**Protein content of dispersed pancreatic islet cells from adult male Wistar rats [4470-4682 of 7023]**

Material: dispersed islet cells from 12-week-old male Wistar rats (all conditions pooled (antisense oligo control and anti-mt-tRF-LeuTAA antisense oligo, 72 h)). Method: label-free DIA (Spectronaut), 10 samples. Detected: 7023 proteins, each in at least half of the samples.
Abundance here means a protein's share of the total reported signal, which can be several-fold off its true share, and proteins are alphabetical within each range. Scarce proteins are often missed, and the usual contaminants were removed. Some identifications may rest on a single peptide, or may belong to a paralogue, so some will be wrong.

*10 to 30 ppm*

| gene | protein name |
| --- | --- |
| Cbl | E3 ubiquitin-protein ligase CBL |
| Dipk2a | Divergent protein kinase domain 2A |
| Endog | Endonuclease |
| Get1 | Guided entry of tail-anchored proteins factor 1 |
| Glrx | Glutaredoxin-1 |
| Irak1 | Interleukin-1 receptor-associated kinase 1 |
| Iws1 | Protein IWS1 homolog |
| Map3k5 | Mitogen-activated protein kinase kinase kinase |
| Max | Protein max |
| Nadk | NAD(+) kinase |
| Ndufaf2 | NADH:ubiquinone oxidoreductase complex assembly factor 2 |
| Pik3c2a | Phosphatidylinositol-4-phosphate 3-kinase |
| Rbsn | Rabenosyn, RAB effector |
| RGD1311703 | Small acidic protein |
| Rras2 | RAS-related 2 |
| Slc6a6 | Sodium- and chloride-dependent taurine transporter |
| Tfb1m | Dimethyladenosine transferase 1, mitochondrial |
| Tox4 | TOX high mobility group box family member 4 |
| Txlng | Taxilin gamma |

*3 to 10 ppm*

| gene name | protein |
| --- | --- |
| A0A0G2JVT8 | Sterile alpha motif domain containing 9 like |
| Aar2 | AAR2 splicing factor homolog |
| Abca2 | ATP-binding cassette sub-family A member 2 |
| Abhd17a | Alpha/beta hydrolase domain-containing protein 17A |
| Acap2 | Arf-GAP with coiled-coil, ANK repeat and PH domain-containing protein 2 |
| Ag2 | Uncharacterized protein C11orf96 homolog |
| Akt2 | Non-specific serine/threonine protein kinase |
| Aldh1a1 | Aldehyde dehydrogenase 1A1 |
| Alkbh3 | Alpha-ketoglutarate-dependent dioxygenase alkB homolog 3 |
| Amfr | Autocrine motility factor receptor |
| Ankzf1 | tRNA endonuclease ANKZF1 |
| Apc | Adenomatous polyposis coli protein |
| Armcx1 | Armadillo repeat-containing X-linked protein 1 |
| Atp7a | Copper-transporting ATPase 1 |
| Atp8a2 | Phospholipid-transporting ATPase |
| Baiap2l1 | BAR/IMD domain-containing adapter protein 2-like 1 |
| Borcs8 | BLOC-1-related complex subunit 8 |
| Cacna2d1 | Voltage-dependent calcium channel subunit alpha-2/delta-1 |
| Camsap3 | Calmodulin-regulated spectrin-associated protein family, member 3 |
| Ccdc126 | Ccdc126 protein |
| Ccdc86 | Coiled-coil domain-containing protein 86 |
| Ccdc9 | Coiled-coil domain-containing 9 |
| Cckar | Cholecystokinin receptor type A |
| Cfap418 | Cilia- and flagella-associated protein 418 |
| Clp1 | Polyribonucleotide 5'-hydroxyl-kinase Clp1 |
| Cmip | C-Maf-inducing protein |
| Cnnm3 | Cyclin and CBS domain divalent metal cation transport mediator 3 |
| Cox20 | Cytochrome c oxidase assembly protein COX20, mitochondrial |
| Cpb2 | Carboxypeptidase B2 |
| Cpsf4 | Cleavage and polyadenylation specificity factor subunit 4 |
| Crip2 | Cysteine-rich protein 2 |
| Csnk1g3 | Casein kinase I isoform gamma-3 |
| Cstf3 | Cleavage stimulation factor subunit 3 |
| Ctsh | Pro-cathepsin H |
| Cyp2t1 | Cytochrome P450, family 2, subfamily t, polypeptide 1 |
| Cyth2 | Cytohesin-2 |
| Daam1 | Dishevelled associated activator of morphogenesis 1 (Predicted) |
| Dbndd2 | Dysbindin domain-containing 2 |
| Dcaf13 | DDB1- and CUL4-associated factor 13 |
| Dclk1 | Serine/threonine-protein kinase DCLK1 |
| Dennd11 | DENN domain-containing protein 11 |
| Derl1 | Derlin |
| Dhodh | Dihydroorotate dehydrogenase (quinone), mitochondrial |
| Dnajc24 | DnaJ heat shock protein family (Hsp40) member C24 |
| Dph2 | 2-(3-amino-3-carboxypropyl)histidine synthase subunit 2 |
| Eif2b1 | Translation initiation factor eIF2B subunit alpha |
| Eif4ebp1 | Eukaryotic translation initiation factor 4E-binding protein 1 |
| Eif4ebp2 | Eukaryotic translation initiation factor 4E binding protein 2, isoform CRA_b |
| Enpp1 | Ectonucleotide pyrophosphatase/phosphodiesterase family member 1 |
| Entpd5 | Ectonucleoside triphosphate diphosphohydrolase 5 |
| Epb41l4b | Band 4.1-like protein 4B |
| Evl | Ena/VASP-like protein |
| Exosc5 | Exosome component 5 |
| Exosc9 | Exosome complex component RRP45 |
| Fadd | FAS-associated death domain protein |
| Fam126a | Family with sequence similarity 126, member A |
| Fam20a | FAM20A, golgi associated secretory pathway pseudokinase |
| Fam210a | Protein FAM210A |
| Fbxl16 | F-box/LRR-repeat protein 16 |
| Fkbp10 | Peptidylprolyl isomerase |
| Fsd1l | Fibronectin type III and SPRY domain-containing 1-like |
| Gabarapl1 | Gamma-aminobutyric acid receptor-associated protein-like 1 |
| Gcsh | Glycine cleavage system H protein, mitochondrial |
| Ghdc | GH3 domain-containing |
| Gigyf1 | GRB10-interacting GYF protein 1 |
| Gnb5 | Guanine nucleotide-binding protein subunit beta-5 |
| Gnl3l | G protein nucleolar 3-like |
| Golga7b | Golgin A7 family, member B |
| Golm1 | Golgi membrane protein 1 |
| Gse1 | Gse1 coiled-coil protein |
| Hdac3 | Histone deacetylase 3 |
| Heatr3 | HEAT repeat-containing 3 |
| Hebp2 | Heme binding protein 2 (Predicted), isoform CRA_b |
| Herpud1 | Homocysteine-inducible ER protein with ubiquitin-like domain 1 |
| Hmg20a | High mobility group 20A |
| Htra1 | Serine protease HTRA1 |
| Ice1 | Interactor of little elongation complex ELL subunit 1 |
| Ifit2 | Interferon-induced protein with tetratricopeptide repeats 2 |
| Itga1 | Integrin alpha-1 |
| Itga5 | Integrin alpha 5 (Mapped) |
| Itga6 | Integrin subunit alpha 6 |
| Kcmf1 | E3 ubiquitin-protein ligase KCMF1 |
| Kdelr1 | ER lumen protein-retaining receptor 1 |
| Kdf1 | Keratinocyte differentiation factor 1 |
| Kdm2a | F-box and leucine-rich repeat protein 11 (Predicted) |
| Kif3b | Kinesin-like protein |
| Lamtor3 | Ragulator complex protein LAMTOR3 |
| Lgals8 | Galectin-8 |
| Lig3 | DNA ligase |
| LOC100911027 | Protein MAL2-like |
| Lum | Lumican |
| Mafk | MAF bZIP transcription factor K |
| Maged2 | MAGE family member D2 |
| Maneal | Mannosidase, endo-alpha-like |
| Map3k3 | Map3k3 protein |
| Mcm3 | DNA helicase |
| Mcm3ap | Minichromosome maintenance complex component 3-associated protein |
| Mcm4 | DNA helicase |
| Megf9 | EGF-like-domain, multiple 5 (Predicted) |
| Mgp | Matrix Gla protein |
| Mpdz | Multiple PDZ domain protein |
| Mrps33 | Mitochondrial ribosomal protein S33 |
| Myo19 | Myosin XIX |
| Napepld | N-acyl-phosphatidylethanolamine-hydrolyzing phospholipase D |
| Nat1 | Arylamine N-acetyltransferase 1 |
| Nexn | Nexilin |
| Nfyc | Nuclear transcription factor Y subunit gamma |
| Nptxr | Neuronal pentraxin receptor |
| Nras | GTPase NRas |
| Osbpl6 | Oxysterol-binding protein |
| Pacs2 | Phosphofurin acidic cluster sorting protein 2 |
| Pafah2 | Platelet-activating factor acetylhydrolase 2, cytoplasmic |
| Paip2b | Poly(A)-binding protein-interacting protein 2B |
| Palm | Paralemmin-1 |
| Parl | Presenilin-associated rhomboid-like protein, mitochondrial |
| Pcf11 | PCF11 cleavage and polyadenylation factor subunit |
| Pgpep1 | Pyroglutamyl-peptidase 1 |
| Phaf1 | Phagosome assembly factor 1 |
| Phf14 | PHD finger protein 14 |
| Pin4 | Peptidyl-prolyl cis-trans isomerase |
| Plekhm2 | Pleckstrin homology and RUN domain-containing M2 |
| Pm20d2 | Peptidase M20 domain-containing protein 2 |
| Polr1a | DNA-directed RNA polymerase subunit |
| Polr2g | DNA-directed RNA polymerase II subunit RPB7 |
| Prkcb | Protein kinase C beta type |
| Psmg1 | Proteasome assembly chaperone 1 |
| Ptpn12 | Tyrosine-protein phosphatase non-receptor type 12 |
| Pus10 | tRNA pseudouridine(55) synthase |
| Pyroxd2 | Pyridine nucleotide-disulfide oxidoreductase domain-containing protein 2 |
| R3hdm2 | R3H domain-containing 2 |
| Rab2b | RAB2B, member RAS oncogene family |
| Rab31 | Ras-related protein Rab-31 |
| Ranbp10 | RAN-binding protein 10 |
| Rapgef4 | Rap guanine nucleotide exchange factor 4 |
| Rbmxl1 | RNA binding motif protein, X-linked-like-1 |
| Reps1 | RALBP1-associated Eps domain-containing 1 |
| Rgl3 | Ral guanine nucleotide dissociation stimulator-like 3 |
| Rhoc | Ras homolog family member C |
| Rngtt | mRNA-capping enzyme |
| Rpa2 | Replication protein A 32 kDa subunit |
| Rsf1 | Remodeling and spacing factor 1 |
| Sacs | Sacsin molecular chaperone |
| Serpine2 | Glia-derived nexin |
| Sesn2 | Sestrin 2 |
| Sgpp1 | Sphingosine-1-phosphate phosphatase 1 |
| Slc11a2 | Natural resistance-associated macrophage protein 2 |
| Slc16a10 | Monocarboxylate transporter 10 |
| Slc23a2 | Solute carrier family 23 member 2 |
| Slc39a8 | Metal cation symporter ZIP8 |
| Slc8a1 | Sodium/calcium exchanger 1 |
| Smad1 | Mothers against decapentaplegic homolog |
| Smpd2 | Sphingomyelin phosphodiesterase 2 |
| Smpdl3a | Cyclic GMP-AMP phosphodiesterase SMPDL3A |
| Snca | Alpha-synuclein |
| Soga1 | Suppressor of glucose, autophagy-associated 1 |
| Sos1 | SOS Ras/Rac guanine nucleotide exchange factor 1 |
| Spast | Spastin |
| Sppl2a | Signal peptide peptidase-like 2A |
| Ssbp3 | Single-stranded DNA-binding protein 3 |
| Stk16 | Serine/threonine-protein kinase 16 |
| Stxbp5l | Syntaxin-binding protein 5-like |
| Sugp1 | SURP and G-patch domain-containing protein 1 |
| Susd2 | Sushi domain-containing 2 |
| Svip | Small VCP/p97-interacting protein |
| Syngr1 | Synaptogyrin-1 |
| Tamm41 | Phosphatidate cytidylyltransferase, mitochondrial |
| Tcirg1 | V-type proton ATPase subunit a |
| Tdp2 | Tyrosyl-DNA phosphodiesterase 2 |
| Tff2 | Trefoil factor 2 |
| Thumpd3 | Similar to THUMP domain containing 3 (Predicted), isoform CRA_a |
| Tmbim6 | Bax inhibitor 1 |
| Tmem130 | Transmembrane protein 130 |
| Tmem205 | Transmembrane protein 205 |
| Tmem215 | Transmembrane protein 215 |
| Tmem256 | Transmembrane protein 256 |
| Tmub1 | Transmembrane and ubiquitin-like domain-containing protein 1 |
| Tppp3 | Tubulin polymerization-promoting protein family member 3 |
| Tsen54 | RCG32786, isoform CRA_b |
| Ttc13 | Tetratricopeptide repeat domain 13 |
| Ttc7b | Tetratricopeptide repeat domain 7B |
| Ublcp1 | Ubiquitin-like domain-containing CTD phosphatase 1 |
| Ubr1 | E3 ubiquitin-protein ligase |
| Ubxn6 | UBX domain protein 6 |
| Unc80 | Unc-80 homolog, NALCN channel complex subunit |
| Ush1c |  |
| Usp25 | Ubiquitin specific protease 25 (Predicted) |
| Vegfa | Vascular endothelial growth factor A |
| Virma | Vir-like m6A methyltransferase-associated |
| Vrk1 | VRK serine/threonine kinase 1 |
| Wdr82 | WD repeat domain 82 |
| Wtap | Female-lethal(2)D homolog |
| Xpot | Exportin-T |
| Ythdc2 | RNA helicase |
| Zc3hc1 | Zinc finger, C3HC-type-containing 1 |